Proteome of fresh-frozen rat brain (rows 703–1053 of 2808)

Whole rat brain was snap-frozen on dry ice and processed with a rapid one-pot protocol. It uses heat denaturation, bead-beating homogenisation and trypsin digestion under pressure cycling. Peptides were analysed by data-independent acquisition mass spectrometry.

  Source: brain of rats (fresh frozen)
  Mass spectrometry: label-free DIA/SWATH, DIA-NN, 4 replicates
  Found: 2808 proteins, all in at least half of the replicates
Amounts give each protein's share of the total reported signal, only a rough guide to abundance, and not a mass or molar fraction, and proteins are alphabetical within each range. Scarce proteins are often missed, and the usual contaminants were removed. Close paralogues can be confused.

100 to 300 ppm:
Gene	Protein
Aak1	AP2-associated protein kinase 1
Acadl	Long-chain specific acyl-CoA dehydrogenase, mitochondrial
Acsbg1	Long-chain-fatty-acid--CoA ligase ACSBG1
Add3	Gamma-adducin
Anp32a	Acidic leucine-rich nuclear phosphoprotein 32 family member A
Baiap2	BAR/IMD domain-containing adapter protein 2
Bpnt1	3'(2'),5'-bisphosphate nucleotidase 1
C1qbp	Complement component 1 Q subcomponent-binding protein, mitochondrial
Cacna2d1	Voltage-dependent calcium channel subunit alpha-2/delta-1
Chchd6	MICOS complex subunit Mic25
Cops4	COP9 signalosome complex subunit 4
Coro1b	Coronin-1B
Cryab	Alpha-crystallin B chain
Cst3	Cystatin-C
Ctnnb1	Catenin beta-1
Ddah2	Putative hydrolase DDAH2
Enoph1	Enolase-phosphatase E1
Gad1	Glutamate decarboxylase 1
Gpat3	Glycerol-3-phosphate acyltransferase 3
Gphn	Gephyrin
H1-5	Histone H1.5
Hibadh	3-hydroxyisobutyrate dehydrogenase, mitochondrial
Hmox2	Heme oxygenase 2
Hras/Nras	GTPase HRas
Hsbp1	Heat shock factor-binding protein 1
Hyou1	Hypoxia up-regulated protein 1
Lamp5	Lysosome-associated membrane glycoprotein 5
Me1	NADP-dependent malic enzyme
Ndrg3	Protein NDRG3
Ndrg4	Protein NDRG4
Npm1	Nucleophosmin
Nutf2	Nuclear transport factor 2
Oat	Ornithine aminotransferase, mitochondrial
Pabpc1	Polyadenylate-binding protein 1
Pdia6	Protein disulfide-isomerase A6
Pgd	6-phosphogluconate dehydrogenase, decarboxylating
Plpp3	Phospholipid phosphatase 3
Ppp1cc	Serine/threonine-protein phosphatase PP1-gamma catalytic subunit
Psma6	Proteasome subunit alpha type-6
Rab18	Ras-related protein Rab-18
Rida	2-iminobutanoate/2-iminopropanoate deaminase
Rph3a	Rabphilin-3A
Rpl15	Large ribosomal subunit protein eL15
Rpl19	Large ribosomal subunit protein eL19
Rpl30	Large ribosomal subunit protein eL30
Rpl5	Large ribosomal subunit protein uL18
Rplp0	Large ribosomal subunit protein uL10
Scamp5	Secretory carrier-associated membrane protein 5
Scn2b	Sodium channel regulatory subunit beta-2
Scn4b	Sodium channel regulatory subunit beta-4
Sec22b	Vesicle-trafficking protein SEC22b
Septin9	Septin-9
Slc12a1	Solute carrier family 12 member 1
Slc27a1	Long-chain fatty acid transport protein 1
Slc44a1	Choline transporter-like protein 1
Slc8a2	Sodium/calcium exchanger 2
Stmn2	Stathmin-2
Tmem30a	Cell cycle control protein 50A
Tollip	Toll-interacting protein
Tppp3	Tubulin polymerization-promoting protein family member 3
Vps29	Vacuolar protein sorting-associated protein 29

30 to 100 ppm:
Symbol	Name
Abcc1	Multidrug resistance-associated protein 1
Abhd14b	Putative protein-lysine deacylase ABHD14B
Abi1	Abl interactor 1
Aco1	Cytoplasmic aconitate hydratase
Acot12	Acetyl-coenzyme A thioesterase
Acsf2	Medium-chain acyl-CoA ligase ACSF2, mitochondrial
Actn1	Alpha-actinin-1
Actn4	Alpha-actinin-4
Adcy5	Adenylate cyclase type 5
Agt	Angiotensinogen
Ahsg	Alpha-2-HS-glycoprotein
Ak4	Adenylate kinase 4, mitochondrial
Akr7a2	Aflatoxin B1 aldehyde reductase member 2
Alcam	CD166 antigen
Aldh1l1	Cytosolic 10-formyltetrahydrofolate dehydrogenase
Aldh3a2	Aldehyde dehydrogenase family 3 member A2
Aldh4a1	Delta-1-pyrroline-5-carboxylate dehydrogenase, mitochondrial
Aldh7a1	Alpha-aminoadipic semialdehyde dehydrogenase
Ampd2	AMP deaminase 2
Ap1m1	AP-1 complex subunit mu-1
Apoa2	Apolipoprotein A-II
Apod	Apolipoprotein D
Arf5	ADP-ribosylation factor 5
Arf6	ADP-ribosylation factor 6
Arfgap1	ADP-ribosylation factor GTPase-activating protein 1
Arhgef11	Rho guanine nucleotide exchange factor 11
Arl3	ADP-ribosylation factor-like protein 3
Arpc5	Actin-related protein 2/3 complex subunit 5
Arsb	Arylsulfatase B
Aspa	Aspartoacylase
Atp1b3	Sodium/potassium-transporting ATPase subunit beta-3
Atp2b3	Plasma membrane calcium-transporting ATPase 3
Atp6ap1	V-type proton ATPase subunit S1
Bag6	Large proline-rich protein BAG6
Blmh	Bleomycin hydrolase
Blvra	Biliverdin reductase A
Brinp1	BMP/retinoic acid-inducible neural-specific protein 1
C9	Complement component C9
Cacybp	Calcyclin-binding protein
Calb1	Calbindin
Camk1	Calcium/calmodulin-dependent protein kinase type 1
Camk2d	Calcium/calmodulin-dependent protein kinase type II subunit delta
Camkv	CaM kinase-like vesicle-associated protein
Capns1	Calpain small subunit 1
Capza1	F-actin-capping protein subunit alpha-1
Cask	Peripheral plasma membrane protein CASK
Cd200	OX-2 membrane glycoprotein
Cdc37	Hsp90 co-chaperone Cdc37
Cdk16	Cyclin-dependent kinase 16
Chdh	Choline dehydrogenase, mitochondrial
Clu	Clusterin
Cntn2	Contactin-2
Comt	Catechol O-methyltransferase
Cops8	COP9 signalosome complex subunit 8
Coro1a	Coronin-1A
Cox6a1	Cytochrome c oxidase subunit 6A1, mitochondrial
Cp	Ceruloplasmin
Cpe	Carboxypeptidase E
Crip2	Cysteine-rich protein 2
Crk	Adapter molecule crk
Csnk2b	Casein kinase II subunit beta
Csrp3	Cysteine and glycine-rich protein 3
Ctbp1	C-terminal-binding protein 1
Ctsb	Cathepsin B
Cyb5r1	NADH-cytochrome b5 reductase 1
Dbn1	Drebrin
Dbnl	Drebrin-like protein
Dctn1	Dynactin subunit 1
Ddb1	DNA damage-binding protein 1
Ddost	Dolichyl-diphosphooligosaccharide--protein glycosyltransferase 48 kDa subunit
Ddx1	ATP-dependent RNA helicase DDX1
Decr1	2,4-dienoyl-CoA reductase [(3E)-enoyl-CoA-producing], mitochondrial
Dlg1	Disks large homolog 1
Dmd	Dystrophin
Dpp3	Dipeptidyl peptidase 3
Dync1i1	Cytoplasmic dynein 1 intermediate chain 1
Dync1i2	Cytoplasmic dynein 1 intermediate chain 2
Dync1li1	Cytoplasmic dynein 1 light intermediate chain 1
Echdc1	Ethylmalonyl-CoA decarboxylase
Eci2	Enoyl-CoA delta isomerase 2
Ehd3	EH domain-containing protein 3
Eml2	Echinoderm microtubule-associated protein-like 2
Epdr1	Mammalian ependymin-related protein 1
Ezr	Ezrin
Fam210a	Protein FAM210A
Fetub	Fetuin-B
Fgb	Fibrinogen beta chain
Fgg	Fibrinogen gamma chain
Fis1	Mitochondrial fission 1 protein
Fkbp4	Peptidyl-prolyl cis-trans isomerase FKBP4
Fmo5	Flavin-containing monooxygenase 5
Folh1	Glutamate carboxypeptidase 2
Ftl1/Ripor2	Ferritin light chain 1
Gabarapl2	Gamma-aminobutyric acid receptor-associated protein-like 2
Gabra1	Gamma-aminobutyric acid receptor subunit alpha-1
Gabra3/Gabra2/Gabra1	Gamma-aminobutyric acid receptor subunit alpha-3
Gcsh	Glycine cleavage system H protein, mitochondrial
Git1	ARF GTPase-activating protein GIT1
Glod4	Glyoxalase domain-containing protein 4
Glrx	Glutaredoxin-1
GLTP	Glycolipid transfer protein
Gnb5	Guanine nucleotide-binding protein subunit beta-5
Gpd2	Glycerol-3-phosphate dehydrogenase, mitochondrial
Gps1	COP9 signalosome complex subunit 1
Gpx1	Glutathione peroxidase 1
Grb2	Growth factor receptor-bound protein 2
Gsr	Glutathione reductase
Gsta3	Glutathione S-transferase alpha-3
Gsta4	Glutathione S-transferase alpha-4
Hadh	Hydroxyacyl-coenzyme A dehydrogenase, mitochondrial
Hdhd2	Haloacid dehalogenase-like hydrolase domain-containing protein 2
Hnrnpm	Heterogeneous nuclear ribonucleoprotein M
Homer1	Homer protein homolog 1
Hp	Haptoglobin
Hpcal1	Hippocalcin-like protein 1
Hpx	Hemopexin
Hsd17b4	Peroxisomal multifunctional enzyme type 2
Iah1	Isoamyl acetate-hydrolyzing esterase 1 homolog
Idh1	Isocitrate dehydrogenase [NADP] cytoplasmic
Igh-1a	Ig gamma-2B chain C region
Inpp4a	Inositol polyphosphate-4-phosphatase type I A
Isoc1	Isochorismatase domain-containing protein 1
Itpa	Inosine triphosphate pyrophosphatase
Ivd	Isovaleryl-CoA dehydrogenase, mitochondrial
Kcnc3	Voltage-gated potassium channel KCNC3
Khdrbs1	KH domain-containing, RNA-binding, signal transduction-associated protein 1
Khsrp	Far upstream element-binding protein 2
Kif21b	Kinesin-like protein KIF21B
Klhl41	Kelch-like protein 41
Lamtor3	Ragulator complex protein LAMTOR3
Lcmt2	tRNA wybutosine-synthesizing protein 4
Lgals1	Galectin-1
Lgals5	Galectin-5
Lhpp	Phospholysine phosphohistidine inorganic pyrophosphate phosphatase
Lin7a	Protein lin-7 homolog A
Lmnb1	Lamin-B1
Lonp1	Lon protease homolog, mitochondrial
Lrrc59	Leucine-rich repeat-containing protein 59
Lypla2	Acyl-protein thioesterase 2
Maob	Amine oxidase [flavin-containing] B
Map4	Microtubule-associated protein 4
Mapk8ip3	C-Jun-amino-terminal kinase-interacting protein 3
Mat2b	Methionine adenosyltransferase 2 subunit beta
Matr3	Matrin-3
Mpc1	Mitochondrial pyruvate carrier 1
Mpp2	MAGUK p55 subfamily member 2
Mpp3	MAGUK p55 subfamily member 3
Msn	Moesin
Mt-nd5	NADH-ubiquinone oxidoreductase chain 5
Mt3	Metallothionein-3
Mtarc2	Mitochondrial amidoxime reducing component 2
Mthfd1	C-1-tetrahydrofolate synthase, cytoplasmic
Mug1	Murinoglobulin-1
Myh9	Myosin-9
Myo5b/Myo5a	Unconventional myosin-Vb
Nap1l1	Nucleosome assembly protein 1-like 1
Ncald	Neurocalcin-delta
Nckap1	Nck-associated protein 1
Ndufa11	NADH dehydrogenase [ubiquinone] 1 alpha subcomplex subunit 11
Nherf1	Na(+)/H(+) exchange regulatory cofactor NHE-RF1
Nit2	Omega-amidase NIT2
Nptx1	Neuronal pentraxin-1
Nrgn	Neurogranin
Ntm	Neurotrimin
Nudc	Nuclear migration protein nudC
Nudt2	Bis(5'-nucleosyl)-tetraphosphatase [asymmetrical]
Nudt3	Diphosphoinositol polyphosphate phosphohydrolase 1
Osbpl1a	Oxysterol-binding protein-related protein 1
Oxr1	Oxidation resistance protein 1
P01835	Ig kappa chain C region, B allele
Pa2g4	Proliferation-associated protein 2G4
Pacs1	Phosphofurin acidic cluster sorting protein 1
Pafah1b3	Platelet-activating factor acetylhydrolase IB subunit alpha1
Pdap1	28 kDa heat- and acid-stable phosphoprotein
Pdcd6ip	Programmed cell death 6-interacting protein
Pde2a	cGMP-dependent 3',5'-cyclic phosphodiesterase
Pdk2	[Pyruvate dehydrogenase (acetyl-transferring)] kinase isozyme 2, mitochondrial
Penk	Proenkephalin-A
Pepd	Xaa-Pro dipeptidase
Pex5l	PEX5-related protein
Pfdn2	Prefoldin subunit 2
Pgls	6-phosphogluconolactonase
Pgp	Glycerol-3-phosphate phosphatase
Phyhipl	Phytanoyl-CoA hydroxylase-interacting protein-like
Pip4k2a	Phosphatidylinositol 5-phosphate 4-kinase type-2 alpha
Plcb1	1-phosphatidylinositol 4,5-bisphosphate phosphodiesterase beta-1
Pnpo	Pyridoxine-5'-phosphate oxidase
Por	NADPH--cytochrome P450 reductase
Ppp1cb	Serine/threonine-protein phosphatase PP1-beta catalytic subunit
Ppp1r14a	Protein phosphatase 1 regulatory subunit 14A
Ppp2ca	Serine/threonine-protein phosphatase 2A catalytic subunit alpha isoform
Ppp5c	Serine/threonine-protein phosphatase 5
Ppt1	Palmitoyl-protein thioesterase 1
Prepl	Prolyl endopeptidase-like
Prkacb	cAMP-dependent protein kinase catalytic subunit beta
Prkar1a	cAMP-dependent protein kinase type I-alpha regulatory subunit
Prkcg	Protein kinase C gamma type
Prxl2a	Peroxiredoxin-like 2A
Psap	Prosaposin
Psma3	Proteasome subunit alpha type-3
Psma5	Proteasome subunit alpha type-5
Psmb2	Proteasome subunit beta type-2
Psmb4	Proteasome subunit beta type-4
Psmb5	Proteasome subunit beta type-5
Psmb6	Proteasome subunit beta type-6
Psmb7	Proteasome subunit beta type-7
Psmc1	26S proteasome regulatory subunit 4
Psmc4	26S proteasome regulatory subunit 6B
Psmc5	26S proteasome regulatory subunit 8
Psmd11	26S proteasome non-ATPase regulatory subunit 11
Psmd13	26S proteasome non-ATPase regulatory subunit 13
Psmd2	26S proteasome non-ATPase regulatory subunit 2
Ptgr2	Prostaglandin reductase 2
Ptpn11	Tyrosine-protein phosphatase non-receptor type 11
Rab21	Ras-related protein Rab-21
Rabggta	Geranylgeranyl transferase type-2 subunit alpha
Rad50	DNA repair protein RAD50
Rap1b	Ras-related protein Rap-1b
Rbmx	RNA-binding motif protein, X chromosome
Rheb	GTP-binding protein Rheb
Rnh1	Ribonuclease inhibitor
Rnpep	Aminopeptidase B
Rogdi	Protein rogdi homolog
Rpl11	Large ribosomal subunit protein uL5
Rpl13a	Large ribosomal subunit protein uL13
Rpl17	Large ribosomal subunit protein uL22
Rpl18a	Large ribosomal subunit protein eL20
Rpl21	Large ribosomal subunit protein eL21
Rpl23	Large ribosomal subunit protein uL14
Rpl3	Large ribosomal subunit protein uL3
Rpl9	Large ribosomal subunit protein uL6
Rps10	Small ribosomal subunit protein eS10
Rps23	Small ribosomal subunit protein uS12
Rps27l/Rps27	Small ribosomal subunit protein eS27-like
Rras	Ras-related protein R-Ras
Rtcb	RNA-splicing ligase RtcB homolog
Sacm1l	Phosphatidylinositol-3-phosphatase SAC1
Safb	Scaffold attachment factor B1
Selenbp1	Methanethiol oxidase
Serpina3k	Serine protease inhibitor A3K
Serpina3l	Serine protease inhibitor A3L
Set	Protein SET
Sfxn5	Sideroflexin-5
Sgip1	SH3-containing GRB2-like protein 3-interacting protein 1
Sgta	Small glutamine-rich tetratricopeptide repeat-containing protein alpha
Sh3gl1	Endophilin-A2
Slc25a1	Tricarboxylate transport protein, mitochondrial
Slc32a1	Vesicular inhibitory amino acid transporter
Slc38a3	Sodium-coupled neutral amino acid transporter 3
Slc4a1	Band 3 anion transport protein
Slc6a1	Sodium- and chloride-dependent GABA transporter 1
Slc6a17	Sodium-dependent neutral amino acid transporter SLC6A17
Slc8a1	Sodium/calcium exchanger 1
Snph	Syntaphilin
Snrpb/Snrpn	Small nuclear ribonucleoprotein-associated protein B
Snx3	Sorting nexin-3
Soat2	Sterol O-acyltransferase 2
Sord	Sorbitol dehydrogenase
Srcin1	SRC kinase signaling inhibitor 1
Stk39	STE20/SPS1-related proline-alanine-rich protein kinase
Stx12	Syntaxin-12
Sub1	Activated RNA polymerase II transcriptional coactivator p15
Sugt1	Protein SGT1 homolog
Sv2b	Synaptic vesicle glycoprotein 2B
Syncrip	Heterogeneous nuclear ribonucleoprotein Q
Syt7	Synaptotagmin-7
Tars1	Threonine--tRNA ligase 1, cytoplasmic
Tbca	Tubulin-specific chaperone A
Tbl3	Transducin beta-like protein 3
Tecr	Very-long-chain enoyl-CoA reductase
Them4	Acyl-coenzyme A thioesterase THEM4
Thtpa	Thiamine-triphosphatase
Timm8a	Mitochondrial import inner membrane translocase subunit Tim8 A
Timm9	Mitochondrial import inner membrane translocase subunit Tim9
Tmem11	Transmembrane protein 11, mitochondrial
Tpd52l2	Tumor protein D54
Tpm4	Tropomyosin alpha-4 chain
Tpp2	Tripeptidyl-peptidase 2
Trappc3	Trafficking protein particle complex subunit 3
Trim2	Tripartite motif-containing protein 2
Tspan2	Tetraspanin-2
Tubb2b	Tubulin beta-2B chain
Twf1	Twinfilin-1
Txnrd1	Thioredoxin reductase 1, cytoplasmic
Ufm1	Ubiquitin-fold modifier 1
Vamp1	Vesicle-associated membrane protein 1
Vgf	Neurosecretory protein VGF
Wasf1	Actin-binding protein WASF1
Wbp2	WW domain-binding protein 2
Ykt6	Synaptobrevin homolog YKT6